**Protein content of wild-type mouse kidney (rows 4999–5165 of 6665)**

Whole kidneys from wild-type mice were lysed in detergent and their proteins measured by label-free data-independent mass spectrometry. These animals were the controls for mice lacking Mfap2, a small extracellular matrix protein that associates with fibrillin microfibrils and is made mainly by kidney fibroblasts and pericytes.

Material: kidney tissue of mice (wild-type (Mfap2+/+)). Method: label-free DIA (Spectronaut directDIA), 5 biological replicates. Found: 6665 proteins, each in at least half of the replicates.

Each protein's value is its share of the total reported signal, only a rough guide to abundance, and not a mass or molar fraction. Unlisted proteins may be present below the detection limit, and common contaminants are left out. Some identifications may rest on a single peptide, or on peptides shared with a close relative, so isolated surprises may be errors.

| Rank | Gene | Accession | Protein | Share (ppm) | Found in |
| --- | --- | --- | --- | --- | --- |
| 4999 | Mettl3 | Q8C3P7 | N(6)-adenosine-methyltransferase catalytic subunit METTL3 | 12 | 5/5 |
| 5000 | Tmem119 | Q8R138 | Transmembrane protein 119 | 12 | 5/5 |
| 5001 | Cx3cl1 | O35188 | Fractalkine | 12 | 5/5 |
| 5002 | Rpa2 | Q62193 | Replication protein A 32 kDa subunit | 12 | 5/5 |
| 5003 | Srgap2 | Q91Z67 | SLIT-ROBO Rho GTPase-activating protein 2 | 12 | 5/5 |
| 5004 | Tmem128 | Q9CZB9 | Transmembrane protein 128 | 12 | 4/5 |
| 5005 | Slc35e3 | Q6PGC7 | Solute carrier family 35 member E3 | 12 | 5/5 |
| 5006 | Ints7 | Q7TQK1 | Integrator complex subunit 7 | 12 | 5/5 |
| 5007 | Rbp4 | Q00724 | Retinol-binding protein 4 | 12 | 5/5 |
| 5008 | Ints2 | Q80UK8 | Integrator complex subunit 2 | 12 | 5/5 |
| 5009 | Phkb | Q7TSH2 | Phosphorylase b kinase regulatory subunit beta | 12 | 5/5 |
| 5010 | Tmem11 | Q8BK08 | Transmembrane protein 11, mitochondrial | 12 | 5/5 |
| 5011 | Ccdc86 | Q9JJ89 | Coiled-coil domain-containing protein 86 | 12 | 5/5 |
| 5012 | Skt | A2AQ25 | Sickle tail protein | 12 | 5/5 |
| 5013 | Sh3bp4 | Q921I6 | SH3 domain-binding protein 4 | 12 | 5/5 |
| 5014 | Aifm3 | Q3TY86 | Apoptosis-inducing factor 3 | 12 | 4/5 |
| 5015 | Golga7 | Q91W53 | Golgin subfamily A member 7 | 12 | 4/5 |
| 5016 | Mtr | A6H5Y3 | Methionine synthase | 12 | 5/5 |
| 5017 | Kcne5 | Q9QZ26 | Potassium voltage-gated channel subfamily E regulatory beta subunit 5 | 12 | 5/5 |
| 5018 | Junb | P09450 | Transcription factor JunB | 12 | 5/5 |
| 5019 | Champ1 | Q8K327 | Chromosome alignment-maintaining phosphoprotein 1 | 12 | 5/5 |
| 5020 | Rab43 | Q8CG50 | Ras-related protein Rab-43 | 12 | 5/5 |
| 5021 | Nolc1 | E9Q5C9 | Nucleolar and coiled-body phosphoprotein 1 | 12 | 5/5 |
| 5022 | Avil | O88398 | Advillin | 12 | 4/5 |
| 5023 | Qsox2 | Q3TMX7 | Sulfhydryl oxidase 2 | 12 | 5/5 |
| 5024 | Anapc4 | Q91W96 | Anaphase-promoting complex subunit 4 | 12 | 5/5 |
| 5025 | Txnip | Q8BG60 | Thioredoxin-interacting protein | 12 | 5/5 |
| 5026 | Fndc3b | Q6NWW9 | Fibronectin type III domain-containing protein 3B | 12 | 5/5 |
| 5027 | Rnf214 | Q8BFU3 | RING finger protein 214 | 12 | 5/5 |
| 5028 | Sike1 | Q9CPR7 | Suppressor of IKBKE 1 | 12 | 5/5 |
| 5029 | Vrk1 | Q80X41 | Serine/threonine-protein kinase VRK1 | 12 | 5/5 |
| 5030 | Dbr1 | Q923B1 | Lariat debranching enzyme | 12 | 5/5 |
| 5031 | Tm7sf3 | Q9CRG1 | Transmembrane 7 superfamily member 3 | 12 | 5/5 |
| 5032 | Dph1 | Q5NCQ5 | 2-(3-amino-3-carboxypropyl)histidine synthase subunit 1 | 12 | 5/5 |
| 5033 | Tra2a | Q6PFR5 | Transformer-2 protein homolog alpha | 12 | 5/5 |
| 5034 | Natd1 | Q9DBW3 | Protein NATD1 | 12 | 5/5 |
| 5035 | Msto1 | Q2YDW2 | Protein misato homolog 1 | 12 | 5/5 |
| 5036 | Vasn | Q9CZT5 | Vasorin | 12 | 5/5 |
| 5037 | Rhof | Q8BYP3 | Rho-related GTP-binding protein RhoF | 12 | 5/5 |
| 5038 | Uxt | Q9WTZ0 | Protein UXT | 12 | 5/5 |
| 5039 | Gpn1 | Q8VCE2 | GPN-loop GTPase 1 | 12 | 5/5 |
| 5040 | Smim24 | Q0VG18 | Small integral membrane protein 24 | 12 | 5/5 |
| 5041 | Mtfmt | Q9D799 | Methionyl-tRNA formyltransferase, mitochondrial | 12 | 5/5 |
| 5042 | Itgb4 | A2A863 | Integrin beta-4 | 12 | 5/5 |
| 5043 | Dach1 | Q9QYB2 | Dachshund homolog 1 | 12 | 5/5 |
| 5044 | Nbea | Q9EPN1 | Neurobeachin | 12 | 5/5 |
| 5045 | Fam114a1 | Q9D281 | Protein Noxp20 | 12 | 5/5 |
| 5046 | Ghdc | Q99J23 | GH3 domain-containing protein | 12 | 5/5 |
| 5047 | Homer3 | Q99JP6 | Homer protein homolog 3 | 12 | 5/5 |
| 5048 | Lsm14a | Q8K2F8 | Protein LSM14 homolog A | 12 | 5/5 |
| 5049 | Gle1 | Q8R322 | mRNA export factor GLE1 | 12 | 5/5 |
| 5050 | Sult1a1 | P52840 | Sulfotransferase 1A1 | 12 | 5/5 |
| 5051 | Insr | P15208 | Insulin receptor | 12 | 5/5 |
| 5052 | Trmt6 | Q8CE96 | tRNA (adenine(58)-N(1))-methyltransferase non-catalytic subunit TRM6 | 12 | 5/5 |
| 5053 | Zyx | Q62523 | Zyxin | 12 | 5/5 |
| 5054 | Gatad2a | Q8CHY6 | Transcriptional repressor p66 alpha | 12 | 5/5 |
| 5055 | Gnl2 | Q99LH1 | Nucleolar GTP-binding protein 2 | 12 | 5/5 |
| 5056 | Mepce | Q8K3A9 | 7SK snRNA methylphosphate capping enzyme | 12 | 5/5 |
| 5057 | Rint1 | Q8BZ36 | RAD50-interacting protein 1 | 12 | 5/5 |
| 5058 | Cdc23 | Q8BGZ4 | Cell division cycle protein 23 homolog | 12 | 5/5 |
| 5059 | Rab4a | P56371 | Ras-related protein Rab-4A | 12 | 5/5 |
| 5060 | Lpcat1 | Q3TFD2 | Lysophosphatidylcholine acyltransferase 1 | 12 | 5/5 |
| 5061 | Rnf14 | Q9JI90 | E3 ubiquitin-protein ligase RNF14 | 12 | 5/5 |
| 5062 | Cnot3 | Q8K0V4 | CCR4-NOT transcription complex subunit 3 | 12 | 5/5 |
| 5063 | Tp53rkb | Q99PW4 | EKC/KEOPS complex subunit Tp53rkb | 12 | 5/5 |
| 5064 | Thoc6 | Q5U4D9 | THO complex subunit 6 homolog | 12 | 5/5 |
| 5065 | Med21 | Q9CQ39 | Mediator of RNA polymerase II transcription subunit 21 | 12 | 5/5 |
| 5066 | Kin | Q8K339 | DNA/RNA-binding protein KIN17 | 12 | 5/5 |
| 5067 | Fgl1 | Q71KU9 | Fibrinogen-like protein 1 | 12 | 5/5 |
| 5068 | Bak1 | O08734 | Bcl-2 homologous antagonist/killer | 12 | 5/5 |
| 5069 | H2-Aa | P14434 | H-2 class II histocompatibility antigen, A-B alpha chain | 12 | 5/5 |
| 5070 | Dnajc30 | P59041 | DnaJ homolog subfamily C member 30, mitochondrial | 12 | 5/5 |
| 5071 | Hnf4a | P49698 | Hepatocyte nuclear factor 4-alpha | 12 | 5/5 |
| 5072 | Errfi1 | Q99JZ7 | ERBB receptor feedback inhibitor 1 | 12 | 5/5 |
| 5073 | Lage3 | Q9CR70 | EKC/KEOPS complex subunit Lage3 | 12 | 5/5 |
| 5074 | Ppp1r10 | Q80W00 | Serine/threonine-protein phosphatase 1 regulatory subunit 10 | 12 | 5/5 |
| 5075 | Pigr | O70570 | Polymeric immunoglobulin receptor | 12 | 5/5 |
| 5076 | Nhsl2 | B1AXH1 | NHS-like protein 2 | 12 | 5/5 |
| 5077 | F8a1 | Q00558 | 40-kDa huntingtin-associated protein | 12 | 5/5 |
| 5078 | Ang | P21570 | Angiogenin | 12 | 5/5 |
| 5079 | Dph6 | Q9CQ28 | Diphthine--ammonia ligase | 12 | 5/5 |
| 5080 | Nr2f6 | P43136 | Nuclear receptor subfamily 2 group F member 6 | 12 | 5/5 |
| 5081 | Rilpl1 | Q9JJC6 | RILP-like protein 1 | 12 | 5/5 |
| 5082 | Cacna2d1 | O08532 | Voltage-dependent calcium channel subunit alpha-2/delta-1 | 12 | 5/5 |
| 5083 | Mlx | O08609 | Max-like protein X | 12 | 5/5 |
| 5084 | Msrb3 | Q8BU85 | Methionine-R-sulfoxide reductase B3, mitochondrial | 12 | 5/5 |
| 5085 | D17h6s53e | Q9Z1R4 | Uncharacterized protein C6orf47 homolog | 12 | 5/5 |
| 5086 | Usp25 | P57080 | Ubiquitin carboxyl-terminal hydrolase 25 | 12 | 5/5 |
| 5087 | Ring1 | O35730 | E3 ubiquitin-protein ligase RING1 | 12 | 5/5 |
| 5088 | Cox7a2l | Q61387 | Cytochrome c oxidase subunit 7A2-like, mitochondrial | 12 | 5/5 |
| 5089 | P01878 | P01878 | Ig alpha chain C region | 12 | 5/5 |
| 5090 | Crppa | Q5RJG7 | D-ribitol-5-phosphate cytidylyltransferase | 12 | 5/5 |
| 5091 | Clcn3 | P51791 | H(+)/Cl(-) exchange transporter 3 | 12 | 5/5 |
| 5092 | Fkbp10 | Q61576 | Peptidyl-prolyl cis-trans isomerase FKBP10 | 12 | 5/5 |
| 5093 | Cdh11 | P55288 | Cadherin-11 | 12 | 5/5 |
| 5094 | Grm7 | Q68ED2 | Metabotropic glutamate receptor 7 | 12 | 5/5 |
| 5095 | Msh4 | Q99MT2 | MutS protein homolog 4 | 12 | 5/5 |
| 5096 | Arhgap29 | Q8CGF1 | Rho GTPase-activating protein 29 | 12 | 5/5 |
| 5097 | Mettl21A | Q9CQL0 | Protein N-lysine methyltransferase METTL21A | 12 | 5/5 |
| 5098 | Cdkn2aipnl | Q9D211 | CDKN2AIP N-terminal-like protein | 12 | 4/5 |
| 5099 | Sos1 | Q62245 | Son of sevenless homolog 1 | 12 | 5/5 |
| 5100 | Arhgap42 | B2RQE8 | Rho GTPase-activating protein 42 | 12 | 5/5 |
| 5101 | Arhgef5 | E9Q7D5 | Rho guanine nucleotide exchange factor 5 | 12 | 5/5 |
| 5102 | Nt5c3b | Q3UFY7 | 7-methylguanosine phosphate-specific 5'-nucleotidase | 12 | 5/5 |
| 5103 | Uqcc2 | Q9CQY6 | Ubiquinol-cytochrome c reductase complex assembly factor 2 | 12 | 5/5 |
| 5104 | Pip4k2b | Q80XI4 | Phosphatidylinositol 5-phosphate 4-kinase type-2 beta | 12 | 5/5 |
| 5105 | Zfand6 | Q9DCH6 | AN1-type zinc finger protein 6 | 12 | 5/5 |
| 5106 | Sh3gl1 | Q62419 | Endophilin-A2 | 12 | 5/5 |
| 5107 | Crnkl1 | P63154 | Crooked neck-like protein 1 | 12 | 5/5 |
| 5108 | Chkb | O55229 | Choline/ethanolamine kinase | 12 | 5/5 |
| 5109 | Vma12 | Q5SYH2 | Vacuolar ATPase assembly protein VMA12 | 12 | 5/5 |
| 5110 | Rexo2 | Q9D8S4 | Oligoribonuclease, mitochondrial | 12 | 5/5 |
| 5111 | F3 | P20352 | Tissue factor | 12 | 5/5 |
| 5112 | Sash1 | P59808 | SAM and SH3 domain-containing protein 1 | 12 | 5/5 |
| 5113 | Ap5z1 | Q3U829 | AP-5 complex subunit zeta-1 | 12 | 5/5 |
| 5114 | Keap1 | Q9Z2X8 | Kelch-like ECH-associated protein 1 | 12 | 5/5 |
| 5115 | Med28 | Q920D3 | Mediator of RNA polymerase II transcription subunit 28 | 12 | 5/5 |
| 5116 | Tgfbrap1 | Q3UR70 | Transforming growth factor-beta receptor-associated protein 1 | 12 | 5/5 |
| 5117 | Uxs1 | Q91XL3 | UDP-glucuronic acid decarboxylase 1 | 12 | 5/5 |
| 5118 | Gnmt | Q9QXF8 | Glycine N-methyltransferase | 12 | 5/5 |
| 5119 | Tmem247 | Q497K7 | Transmembrane protein 247 | 12 | 5/5 |
| 5120 | Eipr1 | Q8K0G5 | EARP and GARP complex-interacting protein 1 | 12 | 5/5 |
| 5121 | Unc119b | Q8C4B4 | Protein unc-119 homolog B | 12 | 5/5 |
| 5122 | Tmcc3 | Q8R310 | Transmembrane and coiled-coil domain protein 3 | 12 | 5/5 |
| 5123 | Rsrc2 | A2RTL5 | Arginine/serine-rich coiled-coil protein 2 | 12 | 5/5 |
| 5124 | Gtpbp10 | Q8K013 | GTP-binding protein 10 | 12 | 5/5 |
| 5125 | Lama4 | P97927 | Laminin subunit alpha-4 | 12 | 5/5 |
| 5126 | Bod1l | E9Q6J5 | Biorientation of chromosomes in cell division protein 1-like 1 | 12 | 5/5 |
| 5127 | Bmp2k | Q91Z96 | BMP-2-inducible protein kinase | 12 | 5/5 |
| 5128 | Cdk2 | P97377 | Cyclin-dependent kinase 2 | 12 | 5/5 |
| 5129 | Pctp | P53808 | Phosphatidylcholine transfer protein | 12 | 5/5 |
| 5130 | Atg12 | Q9CQY1 | Ubiquitin-like protein ATG12 | 12 | 5/5 |
| 5131 | Pik3ip1 | Q7TMJ8 | Phosphoinositide-3-kinase-interacting protein 1 | 12 | 5/5 |
| 5132 | Gne | Q91WG8 | Bifunctional UDP-N-acetylglucosamine 2-epimerase/N-acetylmannosamine kinase | 12 | 5/5 |
| 5133 | Stub1 | Q9WUD1 | E3 ubiquitin-protein ligase CHIP | 12 | 5/5 |
| 5134 | Mgat3 | Q10470 | Beta-1,4-mannosyl-glycoprotein 4-beta-N-acetylglucosaminyltransferase | 12 | 5/5 |
| 5135 | Tram1 | Q91V04 | Translocating chain-associated membrane protein 1 | 12 | 5/5 |
| 5136 | Hfe | P70387 | Hereditary hemochromatosis protein homolog | 12 | 5/5 |
| 5137 | Gsdme | Q9Z2D3 | Gasdermin-E | 12 | 5/5 |
| 5138 | Zbtb7a | O88939 | Zinc finger and BTB domain-containing protein 7A | 12 | 5/5 |
| 5139 | Jagn1 | Q5XKN4 | Protein jagunal homolog 1 | 12 | 5/5 |
| 5140 | Rpia | P47968 | Ribose-5-phosphate isomerase | 12 | 5/5 |
| 5141 | Zc3h18 | Q0P678 | Zinc finger CCCH domain-containing protein 18 | 12 | 5/5 |
| 5142 | H2-K1 | P01901 | H-2 class I histocompatibility antigen, K-B alpha chain | 11 | 5/5 |
| 5143 | Xpnpep2 | B1AVD1 | Xaa-Pro aminopeptidase 2 | 11 | 5/5 |
| 5144 | Nhp2 | Q9CRB2 | H/ACA ribonucleoprotein complex subunit 2 | 11 | 5/5 |
| 5145 | Slc25a44 | Q8BGF9 | Solute carrier family 25 member 44 | 11 | 5/5 |
| 5146 | Grb7 | Q03160 | Growth factor receptor-bound protein 7 | 11 | 5/5 |
| 5147 | Gatad2b | Q8VHR5 | Transcriptional repressor p66-beta | 11 | 5/5 |
| 5148 | Ilkap | Q8R0F6 | Integrin-linked kinase-associated serine/threonine phosphatase 2C | 11 | 5/5 |
| 5149 | Slc30a6 | Q8BJM5 | Zinc transporter 6 | 11 | 5/5 |
| 5150 | Dnmt1 | P13864 | DNA (cytosine-5)-methyltransferase 1 | 11 | 5/5 |
| 5151 | Ubqln4 | Q99NB8 | Ubiquilin-4 | 11 | 5/5 |
| 5152 | Mettl16 | Q9CQG2 | RNA N(6)-adenosine-methyltransferase METTL16 | 11 | 5/5 |
| 5153 | Pdcl | Q9DBX2 | Phosducin-like protein | 11 | 5/5 |
| 5154 | Iigp1 | Q9QZ85 | Interferon-inducible GTPase 1 | 11 | 5/5 |
| 5155 | Borcs6 | Q9D6W8 | BLOC-1-related complex subunit 6 | 11 | 5/5 |
| 5156 | Mertk | Q60805 | Tyrosine-protein kinase Mer | 11 | 5/5 |
| 5157 | Smg1 | Q8BKX6 | Serine/threonine-protein kinase SMG1 | 11 | 5/5 |
| 5158 | Smim12 | Q78RX3 | Small integral membrane protein 12 | 11 | 5/5 |
| 5159 | Ubr3 | Q5U430 | E3 ubiquitin-protein ligase UBR3 | 11 | 5/5 |
| 5160 | Arhgap6 | O54834 | Rho GTPase-activating protein 6 | 11 | 5/5 |
| 5161 | Smim14 | Q91VT8 | Small integral membrane protein 14 | 11 | 5/5 |
| 5162 | Slc29a3 | Q99P65 | Equilibrative nucleoside transporter 3 | 11 | 5/5 |
| 5163 | Brix1 | Q9DCA5 | Ribosome biogenesis protein BRX1 homolog | 11 | 5/5 |
| 5164 | Pax8 | Q00288 | Paired box protein Pax-8 | 11 | 5/5 |
| 5165 | Fnbp4 | Q6ZQ03 | Formin-binding protein 4 | 11 | 5/5 |